## COL6A3, Collagen type VI alpha 3 chain in Macaca fascicularis

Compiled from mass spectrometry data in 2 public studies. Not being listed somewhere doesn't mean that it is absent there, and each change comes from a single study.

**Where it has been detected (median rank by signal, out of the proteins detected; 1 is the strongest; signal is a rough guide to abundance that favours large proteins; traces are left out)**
* liver | rank 420 of 4300 (1 study)
* spinal cord | rank 570 of 5200 (1 study)
* cerebral cortex | rank 2100 of 5300 (1 study)